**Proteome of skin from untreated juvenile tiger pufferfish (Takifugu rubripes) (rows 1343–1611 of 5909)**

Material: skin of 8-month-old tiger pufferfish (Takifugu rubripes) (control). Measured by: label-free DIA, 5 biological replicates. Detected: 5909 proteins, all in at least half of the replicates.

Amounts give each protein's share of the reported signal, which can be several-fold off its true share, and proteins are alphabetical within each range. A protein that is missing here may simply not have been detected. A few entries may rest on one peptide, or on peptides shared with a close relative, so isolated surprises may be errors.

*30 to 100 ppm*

| id | protein |
| --- | --- |
| A0A0H5AL99 | Pufferfish saxitoxin and tetrodotoxin binding protein type 1_Lee |
| A0A3B5JXP8 | B box-type domain-containing protein |
| A0A3B5JYQ0 | Protein kinase domain-containing protein |
| A0A3B5K241 | Nck-associated protein 1 |
| A0A3B5K4W4 | Si:ch1073-303k11.2 |
| A0A3B5K5D1 | Myosin IEb |
| A0A3B5KA09 | Ig-like domain-containing protein |
| A0A3B5KC83 | Pyrin domain-containing protein |
| A0A3B5KCH1 | Carboxypeptidase Q |
| A0A3B5KG92 | Uncharacterized protein |
| A0A3B5KL45 | RNA binding motif protein 39a |
| A0A3B5KLB8 | Eukaryotic translation initiation factor 4C |
| A0A3B5KMA3 | Troponin T2c, cardiac |
| A0A3B5KQ11 | Coatomer subunit zeta |
| A0A3B5KRL0 | SRCR domain-containing protein |
| A0A674M8W4 | Enoyl-CoA hydratase, mitochondrial |
| A0A674M9P7 | Ubiquitin-fold modifier 1 |
| A0A674M9W7 | Ubiquitin-like domain-containing protein |
| A0A674MAK7 | ArfGAP with dual PH domains 1 |
| A0A674MAS1 | Ezrin |
| A0A674MAW8 | Tetraspanin |
| A0A674MDA6 | Ig-like domain-containing protein |
| A0A674MDN1 | Ig-like domain-containing protein |
| A0A674MF34 | Lysosomal acid phosphatase |
| A0A674MH08 | Heterogeneous nuclear ribonucleoprotein L |
| A0A674MH70 | Myelin basic protein |
| A0A674MJW7 | Peptidase M60 domain-containing protein |
| A0A674MK59 | Fibronectin type-III domain-containing protein |
| A0A674MKZ1 | Alpha-1,4 glucan phosphorylase |
| A0A674N0V0 | Polyadenylate-binding protein |
| A0A674N7C0 | Ig-like domain-containing protein |
| A0A674N8H2 | Acidic leucine-rich nuclear phosphoprotein 32 family member |
| A0A674NH66 | AIG1-type G domain-containing protein |
| A0A674NH99 | G domain-containing protein |
| A0A674NL68 | Laminin, alpha 2 |
| A0A674NRQ6 | Biliverdin reductase A |
| A0A674NSM5 | Heterochromatin protein 1-binding protein 3 |
| A0A674NVI5 | C2 domain-containing protein |
| A0A674NXN4 | Collagen type II alpha 1 chain |
| A0A674P1U5 | Core histone macro-H2A |
| A0A674P4M0 | Ig-like domain-containing protein |
| A0A674P8V8 | Synaptophysin-like 1 |
| A0A674PNP9 | Caspase a |
| aass | Aminoadipate-semialdehyde synthase |
| abhd14b | Putative protein-lysine deacylase ABHD14B |
| acadvl | Very long-chain specific acyl-CoA dehydrogenase, mitochondrial |
| adprhl1 | Inactive ADP-ribosyltransferase ARH2 |
| akr1a1 | alcohol dehydrogenase (NADP(+)) |
| ap1b1 | AP complex subunit beta |
| ap3d1 | Adaptor related protein complex 3 subunit delta 1 |
| ASAH | Acid ceramidase |
| aspg | asparaginase |
| atp2a2 | Calcium-transporting ATPase |
| bcap31 | Endoplasmic reticulum transmembrane protein |
| blvrb | Biliverdin reductase B |
| bola2b | BolA family member 2B |
| bpnt1 | 3'(2'),5'-bisphosphate nucleotidase 1 |
| cacna2d1a | Calcium channel, voltage-dependent, alpha 2/delta subunit 1a |
| cand1 | Cullin-associated NEDD8-dissociated protein 1 |
| cap2 | Cyclase associated actin cytoskeleton regulatory protein 2 |
| cd2ap | CD2 associated protein |
| CDC37 | Hsp90 co-chaperone Cdc37 |
| clic4 | Chloride intracellular channel protein |
| CLTB | Clathrin light chain |
| COII | Cytochrome c oxidase subunit 2 |
| col18a1 | Collagen type XVIII alpha 1 chain |
| col4a2 | Collagen type IV alpha 2 chain |
| cpb2 | Carboxypeptidase B2 (plasma) |
| cpne3 | Copine 3 |
| CPS1 | carbamoyl-phosphate synthase (ammonia) |
| CRTAC-2 | Cartilage acidic protein 2 |
| CTCF | CCCTC-binding factor (zinc finger protein) |
| ctsl.1 | Cathepsin L.1 |
| ddah2 | N(G),N(G)-dimethylarginine dimethylaminohydrolase 2-like |
| DIAPH1 | Diaphanous related formin 1 |
| dpp3 | Dipeptidyl peptidase 3 |
| DSC1 | Desmocollin-2-like |
| dync1li2 | Dynein light intermediate chain |
| eif3j | Eukaryotic translation initiation factor 3 subunit J |
| EIF3L | Eukaryotic translation initiation factor 3 subunit L |
| EIF4G1 | Eukaryotic translation initiation factor 4 gamma 1 |
| epb41l3 | Erythrocyte membrane protein band 4.1 like 3 |
| ERLIN2 | Erlin-2 |
| fgMMP-2 | 72 kDa type IV collagenase |
| FNBP1 | Formin binding protein 1b |
| frRunxb | FrRunxb type2 |
| frzb | Secreted frizzled-related protein 3 |
| fuom | L-fucose mutarotase |
| galcb | Galactocerebrosidase |
| glrx3 | Glutaredoxin 3 |
| gmppb | mannose-1-phosphate guanylyltransferase |
| GPX6 | glutathione peroxidase |
| gstk1 | Glutathione S-transferase kappa |
| guk1 | guanylate kinase |
| H2RJE5 | Dynein light chain roadblock |
| H2RUL3 | Uncharacterized protein |
| H2TMJ9 | Eukaryotic translation initiation factor 4H |
| H2UZL7 | Myoferlin |
| H2VA78 | Peptidase S1 domain-containing protein |
| hdlbp | High density lipoprotein binding protein |
| Hnrpa3 | Heterogeneous nuclear ribonucleoprotein A3 |
| hopx | Homeodomain-only protein |
| hyou1 | Hypoxia up-regulated protein 1 |
| jpt2 | Jupiter microtubule associated homolog 2 |
| KIAA1217 |  |
| lcat | Phosphatidylcholine-sterol acyltransferase |
| LOC101061273 | Thiosulfate:glutathione sulfurtransferase-like |
| LOC101061415 | Arylsulfatase A |
| LOC101061703 | Calsequestrin |
| LOC101061760 | Aspartyl/asparaginyl beta-hydroxylase-like |
| LOC101062022 | dihydrofolate reductase |
| LOC101062066 | Protein CutA homolog |
| LOC101062218 | Glycerol-3-phosphate dehydrogenase, mitochondrial |
| LOC101062321 | Retinoic acid receptor responder protein 2 |
| LOC101063143 | Calpain-9-like |
| LOC101063193 | cAMP-dependent protein kinase type II-alpha regulatory subunit |
| LOC101063214 | Vitronectin |
| LOC101063371 | Ependymin-1-like |
| LOC101063710 | Peptidyl-prolyl cis-trans isomerase |
| LOC101063812 | Vitronectin-like |
| LOC101064252 | TRPM8 channel-associated factor homolog |
| LOC101064679 | Guanine nucleotide-binding protein subunit alpha |
| LOC101064834 | Paralemmin-1 |
| LOC101065425 | small monomeric GTPase |
| LOC101065656 | NADH-ubiquinone oxidoreductase 75 kDa subunit, mitochondrial |
| LOC101066292 | cAMP-dependent protein kinase |
| LOC101066358 | Cellular retinoic acid-binding protein 2-like |
| LOC101066493 | Ribose-phosphate pyrophosphokinase 2 |
| LOC101066595 | Splicing factor, arginine/serine-rich 1 |
| LOC101066651 | Dynactin subunit 1 |
| LOC101066818 | Apolipoprotein B-100-like |
| LOC101067058 | Granzyme K-like |
| LOC101067067 | Fas (tnfrsf6)-associated via death domain |
| LOC101067089 | Protein-glutamine gamma-glutamyltransferase 2 |
| LOC101067151 | glycogenin glucosyltransferase |
| LOC101067349 | Serine hydroxymethyltransferase |
| LOC101067466 | Uncharacterized LOC101067466 |
| LOC101067675 | Multiple inositol polyphosphate phosphatase 1 |
| LOC101067698 | Cystatin-B |
| LOC101067772 | UDP-N-acetylhexosamine pyrophosphorylase-like protein 1 |
| LOC101068229 | 26S proteasome non-ATPase regulatory subunit 3 |
| LOC101068452 | Guanine nucleotide-binding protein G(i) subunit alpha-3 |
| LOC101068498 | Low molecular weight neuronal intermediate filament-like |
| LOC101068594 | ADP-ribosylation factor 1-like |
| LOC101068690 | Phosphatidylinositol transfer protein beta isoform |
| LOC101068809 | ADP-ribosylation factor 6 |
| LOC101069017 | Thimet oligopeptidase |
| LOC101069117 | Serine/threonine-protein phosphatase |
| LOC101069325 | Calcium-binding mitochondrial carrier protein Aralar1-like |
| LOC101069418 | Vesicle-fusing ATPase |
| LOC101069969 | proton-translocating NAD(P)(+) transhydrogenase |
| LOC101070011 | Guanine nucleotide-binding protein subunit alpha |
| LOC101070405 | Ras suppressor protein 1 |
| LOC101070696 | Leucine-rich repeat-containing protein 17-like |
| LOC101070846 | Uncharacterized LOC101070846 |
| LOC101070970 | Keratin, type I cytoskeletal 13-like |
| LOC101071849 | glutamine--fructose-6-phosphate transaminase (isomerizing) |
| LOC101073065 | Inactive carboxypeptidase-like protein X2 |
| LOC101073342 | Phosphomannomutase |
| LOC101073429 | Protein kinase C and casein kinase substrate in neurons protein 3-like |
| LOC101073559 | Ras-related protein Rab-11A-like |
| LOC101073763 | Vesicle-associated membrane protein 3 |
| LOC101073775 | Eukaryotic translation initiation factor 1-like |
| LOC101073900 | DnaJ homolog subfamily A member 2-like |
| LOC101074340 | Suppressor of tumorigenicity 14 protein homolog |
| LOC101074952 | Sorting nexin-12 |
| LOC101075744 | Transmembrane protein 14C |
| LOC101075888 | Sidoreflexin |
| LOC101075973 | Cingulin-like |
| LOC101075995 | Deoxyribodipyrimidine photo-lyase |
| LOC101076272 | CD99 antigen-like |
| LOC101076287 | Rho-related GTP-binding protein RhoG-like |
| LOC101076518 | SH3 domain-binding glutamic acid-rich-like protein |
| LOC101076743 | Ribose-phosphate pyrophosphokinase 1 |
| LOC101076818 | EMILIN-1-like |
| LOC101076943 | Eukaryotic translation initiation factor 4E-like |
| LOC101078280 | ELAV-like protein |
| LOC101078571 | Protein phosphatase 1B-like |
| LOC101079237 | 15-hydroxyprostaglandin dehydrogenase |
| LOC101079281 | Coronin |
| LOC101079441 | Zinc-binding protein A33-like |
| LOC101079670 | Tumor susceptibility gene 101 protein-like |
| LOC101079994 | Host cell factor 1-like |
| LOC105417749 | Zinc finger CCCH-type antiviral protein 1-like |
| LOC115246761 | Asporin |
| LOC115252113 | Mitochondrial carrier homolog 2 |
| map2k2 | Dual specificity mitogen-activated protein kinase kinase 2 |
| mcm2 | DNA replication licensing factor MCM2 |
| me3 | Malic enzyme |
| mthfd1 | C-1-tetrahydrofolate synthase, cytoplasmic |
| mydgf | Myeloid derived growth factor |
| myo1c | Myosin IC |
| NAA15 | N(alpha)-acetyltransferase 15, NatA auxiliary subunit |
| nagk | N-acetyl-D-glucosamine kinase |
| nap1l1 | Nucleosome assembly protein 1 like 1 |
| NCSTN | Nicastrin |
| ndufa10 | NADH dehydrogenase [ubiquinone] 1 alpha subcomplex subunit 10, mitochondrial |
| ndufb4 | NADH dehydrogenase [ubiquinone] 1 beta subcomplex subunit 4 |
| ndufs3 | NADH dehydrogenase [ubiquinone] iron-sulfur protein 3, mitochondrial |
| ndufs6 | NADH:ubiquinone oxidoreductase subunit S6 |
| NEFL | Neurofilament, light polypeptide b |
| NEMF | Nuclear export mediator factor |
| NIPSNAP2 | Nipsnap homolog 2 |
| nop58 | NOP58 ribonucleoprotein |
| pa2g4 | Proliferation-associated 2G4 |
| PAFAH1B1 | Lissencephaly-1 homolog |
| pafah1b3 | 1-alkyl-2-acetylglycerophosphocholine esterase |
| PCBP2 | Poly(rC)-binding protein 2-like |
| pdlim7 | PDZ and LIM domain protein 7 |
| pfdn4 | Prefoldin subunit 4 |
| pfdn5 | Prefoldin subunit 5 |
| PFN2 | Profilin |
| pgrmc1 | Membrane-associated progesterone receptor component 1 |
| pip4k2a | Phosphatidylinositol 5-phosphate 4-kinase type-2 alpha |
| plaa | Phospholipase A2 activating protein |
| pold2 | DNA polymerase delta subunit 2 |
| PPIP5K1 | Inositol hexakisphosphate and diphosphoinositol-pentakisphosphate kinase |
| ppt1 | Palmitoyl-protein thioesterase 1 |
| prmt5 | Protein arginine N-methyltransferase 5 |
| prpf8 | Pre-mRNA processing factor 8 |
| psmb4 | Proteasome subunit beta |
| psmd5 | 26S proteasome non-ATPase regulatory subunit 5 |
| psmd6 | 26S proteasome non-ATPase regulatory subunit 6 |
| psmd8 | 26S proteasome non-ATPase regulatory subunit 8 |
| ptgr2 | Prostaglandin reductase 2 |
| QPCT | Glutaminyl-peptide cyclotransferase |
| rab18 | RAB18, member RAS oncogene family |
| rab27a | RAB27A, member RAS oncogene family |
| rad21 | RAD21 cohesin complex component |
| rcc1 | Regulator of chromosome condensation |
| rpl28 | Large ribosomal subunit protein eL28 |
| rpl36a | Large ribosomal subunit protein eL42 |
| rpl37a | Zgc:171772 |
| RPL5 | 60S ribosomal protein L5 |
| rpl7l1 | Ribosomal protein L7 like 1 |
| rrbp1 | Ribosome binding protein 1 |
| RTN3 | Reticulon |
| ruvbl1 | RuvB-like helicase |
| SDHB | Succinate dehydrogenase [ubiquinone] iron-sulfur subunit, mitochondrial |
| sec11a | Signal peptidase complex catalytic subunit SEC11 |
| SEC61A1 | Protein transport protein SEC61 subunit alpha |
| septin10 | Septin |
| septin6 | Septin |
| sf3a1 | Splicing factor 3a subunit 1 |
| sh3gl1 | Endophilin-A2 |
| shmt1 | Serine hydroxymethyltransferase |
| slc25a21 | Mitochondrial 2-oxodicarboxylate carrier |
| SLC44A2 | Choline transporter-like protein |
| SMC1 | Structural maintenance of chromosomes protein |
| snrpb2 | Small nuclear ribonucleoprotein polypeptide B2 |
| st14 | Suppressor of tumorigenicity 14 protein homolog |
| stt3a | Dolichyl-diphosphooligosaccharide--protein glycosyltransferase subunit STT3A |
| suclg1 | Succinate--CoA ligase |
| surf4 | Surfeit locus protein 4 |
| SYAP1 | Synapse-associated protein 1-like |
| tardbpb | TAR DNA-binding protein 43 |
| tbca | Tubulin-specific chaperone A |
| tm9sf2 | Transmembrane 9 superfamily member |
| tma7 | Translation machinery associated 7 homolog |
| TMT1A | Methyltransferase-like protein 7A |
| ube2m | E2 NEDD8-conjugating enzyme |
| uggt1 | UDP-glucose glycoprotein glucosyltransferase 1 |
| VCL | Metavinculin |
| vps11 | Vacuolar protein sorting-associated protein 11 homolog |
| vwf | von Willebrand factor |
| wdr12 | Ribosome biogenesis protein WDR12 |
| xpnpep1 | X-prolyl aminopeptidase 1 |
| YWHAG | 14-3-3 protein gamma-B |
| zgc:101810 | Zgc:101810 |